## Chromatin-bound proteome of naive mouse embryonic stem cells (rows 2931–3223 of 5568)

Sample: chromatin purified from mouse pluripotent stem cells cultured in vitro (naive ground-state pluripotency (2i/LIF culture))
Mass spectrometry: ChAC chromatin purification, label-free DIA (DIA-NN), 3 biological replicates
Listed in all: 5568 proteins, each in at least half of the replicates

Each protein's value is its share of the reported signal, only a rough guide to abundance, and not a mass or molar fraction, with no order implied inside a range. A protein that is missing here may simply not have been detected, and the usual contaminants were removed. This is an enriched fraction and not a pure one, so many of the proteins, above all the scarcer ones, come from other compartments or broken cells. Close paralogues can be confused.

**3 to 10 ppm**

| gene | known location |
| --- | --- |
| 5730507C01Rik |  |
| A630089N07Rik |  |
| Abcg2 | cell membrane and apical cell membrane |
| Abi1 | cytoplasm and nucleus |
| Abl2 | cytoplasm and cytoskeleton |
| Acsl1 | mitochondrion and peroxisome |
| Adrm1 | cytoplasm and nucleus |
| Adss2 | cytoplasm and mitochondrion |
| Ak2 | mitochondrion |
| Akap12 | cytoplasm and cytoskeleton |
| Aldh4a1 | mitochondrion |
| Ank3 | cytoplasm and cytoskeleton |
| Apc | cell junction and adherens junction |
| Apool | mitochondrion |
| Aptx | nucleus and nucleoplasm |
| Arap1 | cytoplasm and Golgi |
| Arb2a | nucleus and cytoplasm |
| Arf6 | cytoplasm and cytosol |
| Arhgap11a | nucleus |
| Arhgap17 | membrane and cytoplasm |
| Arhgap23 |  |
| Arhgap5 | cytoplasm and cell membrane |
| Arhgef7 | cell junction and focal adhesion |
| Armc6 |  |
| Arpc1a | cytoplasm and cytoskeleton |
| Ascc3 | nucleus and cytoplasm |
| Atp2c1 | Golgi |
| Bag1 | nucleus and cytoplasm |
| Bbs4 | cytoplasm and cytoskeleton |
| Bcl7b |  |
| Bcor | nucleus |
| Bod1l | chromosome |
| Brms1 | nucleus and cytoplasm |
| Cand2 | nucleus |
| Casz1 | nucleus |
| Cbr1 | cytoplasm |
| Cc2d1a | cytoplasm and nucleus |
| Ccdc18 | cytoplasm and cytoskeleton |
| Ccdc71 |  |
| Ccnb2 |  |
| Ccnh | nucleus |
| Cdc34 | cytoplasm and nucleus |
| Cdc37 | cytoplasm |
| Cdk16 | cytoplasm and cytoplasmic vesicle |
| Cdkl5 | nucleus and cytoplasm |
| Cep70 | cytoplasm and cytoskeleton |
| Chchd6 | mitochondrion |
| Chmp2b | cytoplasm and cytosol |
| Cisd2 | endoplasmic reticulum and mitochondrion |
| Clip1 | cytoplasm and cytoskeleton |
| Clk4 | nucleus |
| Cluh | cytoplasm and cytoplasmic granule |
| Cmpk1 | nucleus and cytoplasm |
| Coa7 | mitochondrion |
| Col18a1 | secreted and extracellular space |
| Commd10 | cytoplasm and nucleus |
| Crebbp | cytoplasm and nucleus |
| Crmp1 | cytoplasm and cytoskeleton |
| Cux1 | nucleus |
| Cxxc1 | nucleus |
| Dap3 | mitochondrion |
| Ddah2 | cytoplasm and mitochondrion |
| Ddx28 | nucleus and mitochondrion |
| Dennd2b | cytoplasm and cell cortex |
| Dlat | mitochondrion |
| Dlg5 | cell junction and cell membrane |
| Dnaaf5 | cytoplasm and cytoplasmic granule |
| Dnajc10 | endoplasmic reticulum |
| Dnajc16 | endoplasmic reticulum |
| Dnajc2 | nucleus and cytoplasm |
| Dock7 | cell projection and axon |
| Dph6 |  |
| Dsn1 | nucleus and chromosome |
| Eif2ak3 | endoplasmic reticulum |
| Eif4a2 |  |
| Elac2 | mitochondrion and nucleus |
| Elob | nucleus |
| Emc3 | endoplasmic reticulum |
| Epb41 | nucleus and cytoplasm |
| Esco1 | nucleus and chromosome |
| Espl1 | cytoplasm and nucleus |
| Etv6 | nucleus |
| Exoc2 | midbody and midbody ring |
| Fam98a |  |
| Fastkd2 | mitochondrion |
| Fbxo22 | cytoplasm and myofibril |
| Fbxo5 | nucleus and cytoplasm |
| Fech | mitochondrion |
| Fnta |  |
| Foxk1 | nucleus and cytoplasm |
| Fra10ac1 | nucleus |
| Gak | cytoplasm and perinuclear region |
| Galk1 |  |
| Galnt1 | Golgi and secreted |
| Garre1 |  |
| Gbf1 | Golgi and endoplasmic reticulum |
| Gfm2 | mitochondrion |
| Gmcl1 | nucleus |
| Gpt2 |  |
| Gsr | mitochondrion and cytoplasm |
| Gstp1 | cytoplasm and mitochondrion |
| Gtf3c6 | nucleus |
| Hacd2 | endoplasmic reticulum |
| Hax1 | mitochondrion and endoplasmic reticulum |
| Hmox1 | endoplasmic reticulum |
| Hmox2 | microsome membrane and endoplasmic reticulum |
| Hsd17b11 | endoplasmic reticulum and lipid droplet |
| Hspb8 | cytoplasm and nucleus |
| Ide | cytoplasm and cytosol |
| Igbp1 | cytoplasm |
| Ikzf5 | nucleus |
| Ilkap | cytoplasm |
| Ing1 | nucleus |
| Itprid2 | cytoplasm |
| Kat2b | nucleus and cytoplasm |
| Kdm4a | nucleus |
| Kdm5c | nucleus |
| Kiaa1328 |  |
| Klf8 | nucleus |
| Klf9 | nucleus |
| Leng1 |  |
| Lin28b | nucleus and nucleolus |
| Lrrc57 | membrane |
| Ltn1 | cytoplasm and cytosol |
| Lypla1 | cytoplasm and cell membrane |
| Lzts2 | cytoplasm and cytoskeleton |
| M6pr | lysosome |
| Maff | nucleus |
| Maip1 | mitochondrion |
| Map2k7 | nucleus and cytoplasm |
| Mapkapk3 | nucleus and cytoplasm |
| Mat2b |  |
| Mau2 | nucleus and nucleoplasm |
| Mcam | membrane |
| Mcmbp | nucleus |
| Mcph1 | cytoplasm and cytoskeleton |
| Mcrs1 | nucleus and nucleolus |
| Mdh2 | mitochondrion |
| Med12 | nucleus |
| Med31 | nucleus |
| Melk | cell membrane |
| Micos13 | mitochondrion |
| Micu2 | mitochondrion |
| Mmut | mitochondrion and cytoplasm |
| Mnt | nucleus |
| Mpp7 | membrane and lateral cell membrane |
| Mrm3 | mitochondrion |
| Mrpl15 | mitochondrion |
| Mrpl17 | mitochondrion |
| Mrpl22 | mitochondrion |
| Mrpl37 | mitochondrion |
| Mrpl44 | mitochondrion |
| Mrpl47 | mitochondrion |
| Mrps26 | mitochondrion |
| Msl1 | nucleus and nucleoplasm |
| Msl2 | nucleus and chromosome |
| Mus81 | nucleus and nucleolus |
| Mvb12a | cytoplasm and cytoskeleton |
| Mvd | cytoplasm |
| Mycbp | cytoplasm and nucleus |
| Myo9b |  |
| Naa50 | cytoplasm and nucleus |
| Nbn | nucleus and chromosome |
| Ncdn | cytoplasm and cytosol |
| Ndufa5 | mitochondrion |
| Ndufv1 | mitochondrion |
| Nfu1 | mitochondrion and cytoplasm |
| Nfyc | nucleus |
| Nhsl3 |  |
| Nmral1 | cytoplasm and perinuclear region |
| Nt5dc2 |  |
| Nub1 | nucleus |
| Numbl | cytoplasm |
| Oat | mitochondrion |
| Pacsin2 | cytoplasm and cytoskeleton |
| Pafah1b3 | cytoplasm |
| Pdcd6 | endoplasmic reticulum and cytoplasmic vesicle |
| Pdia4 | endoplasmic reticulum and melanosome |
| Pdk1 | mitochondrion |
| Pdlim7 | cytoplasm and cytoskeleton |
| Pdp2 | mitochondrion |
| Pex11b | peroxisome |
| Pfdn2 | nucleus and cytoplasm |
| Pgd | cytoplasm |
| Pgls | cytoplasm |
| Pigk | endoplasmic reticulum |
| Pkn1 | cytoplasm and nucleus |
| Plaa | nucleus and cytoplasm |
| Plekhf2 | early endosome membrane and endoplasmic reticulum |
| Poglut2 | endoplasmic reticulum |
| Polr2h | nucleus and nucleolus |
| Pomt1 | endoplasmic reticulum |
| Pou2f1 | nucleus |
| Ppcs |  |
| Ppp1r35 | cytoplasm and cytoskeleton |
| Prdx2 | cytoplasm |
| Prim2 |  |
| Prmt3 | cytoplasm and cytosol |
| Prps1l1 |  |
| Psma1 | cytoplasm and nucleus |
| Ptdss1 | endoplasmic reticulum |
| Pus1 | nucleus and cytoplasm |
| Pycr1 | mitochondrion |
| Rad18 | nucleus and cytoplasm |
| Rad54l | nucleus |
| Rai1 | cytoplasm and nucleus |
| Ralb | cell membrane and midbody |
| Rbm12 | nucleus |
| Rbm4 | nucleus and nucleolus |
| Rbm47 | nucleus and cytoplasm |
| Rdh11 | endoplasmic reticulum |
| Recql | nucleus |
| Rmdn3 | mitochondrion and cytoplasm |
| Rnf213 | cytoplasm and cytosol |
| Rnf214 |  |
| Rpa3 | nucleus |
| Rpp25 | nucleus and nucleolus |
| Rpusd2 |  |
| Rtf1 | nucleus and nucleoplasm |
| Sbds | cytoplasm and nucleus |
| Sbf2 | cytoplasm and perinuclear region |
| Sbno1 | nucleus |
| Scd2 | endoplasmic reticulum and microsome membrane |
| Sec23ip | cytoplasmic vesicle and copii-coated vesicle membrane |
| Sel1l | endoplasmic reticulum |
| Sephs1 | cell membrane and nucleus |
| Setd5 | nucleus and chromosome |
| Sfmbt2 | nucleus |
| Sfr1 | nucleus |
| Sfxn1 | mitochondrion |
| Shroom3 | cell junction and adherens junction |
| Skic3 | cytoplasm and nucleus |
| Slf2 | nucleus and pml body |
| Slfn9 | cytoplasm |
| Smad4 | cytoplasm and nucleus |
| Smtnl2 |  |
| Snrnp48 | nucleus |
| Specc1l | cytoplasm and cytoskeleton |
| Sptan1 | cytoplasm and cytoskeleton |
| Sptlc1 | endoplasmic reticulum |
| Sptlc2 | endoplasmic reticulum |
| Spty2d1 | nucleus and nucleolus |
| Stag3 | nucleus and chromosome |
| Steep1 | cytoplasm and endoplasmic reticulum |
| Stim1 | cell membrane and endoplasmic reticulum |
| Stk24 | cytoplasm and nucleus |
| Strn3 | cytoplasm and membrane |
| Stx12 | endosome membrane and Golgi |
| Syn1 | synapse and Golgi |
| Tada1 | nucleus |
| Taf11 | nucleus |
| Taf8 | nucleus and cytoplasm |
| Tasor2 |  |
| Tbc1d10b | cytoplasm |
| Tcf25 | nucleus and cytoplasm |
| Tcf7 | nucleus |
| Thumpd3 | cytoplasm |
| Tigar | cytoplasm and nucleus |
| Tlk1 | nucleus |
| Tlk2 | nucleus and nucleoplasm |
| Tmed9 | endoplasmic reticulum and Golgi |
| Tmem11 | mitochondrion |
| Tmod3 | cytoplasm and cytoskeleton |
| Tomm34 | cytoplasm and mitochondrion |
| Top3a | mitochondrion |
| Tor2a | endoplasmic reticulum |
| Traip | nucleus and nucleoplasm |
| Trnt1 | mitochondrion and cytoplasm |
| Ttc21b | cytoplasm and cytoskeleton |
| Ttc27 |  |
| Tuba3a | cytoplasm and cytoskeleton |
| Twf1 | cytoplasm and cytoskeleton |
| Tyms | nucleus and cytoplasm |
| Ube2m |  |
| Ubn1 | nucleus and nucleoplasm |
| Ubqln4 | nucleus and cytoplasm |
| Ufsp2 | endoplasmic reticulum and cytoplasm |
| Vps16 | late endosome membrane and lysosome |
| Vti1b | early endosome membrane and late endosome membrane |
| Wac | nucleus |
| Wars1 | cytoplasm |
| Wbp4 | nucleus |
| Wdtc1 |  |
| Zbed4 | cytoplasm and nucleus |
| Zbed5 |  |
| Zbtb9 | nucleus |
| Zfp41 | nucleus |
| Zfp808 |  |
| Zic5 | nucleus |
| Zmym1 |  |
| Znf346 | nucleus and nucleolus |
| Znf652 | nucleus |
| Zswim3 |  |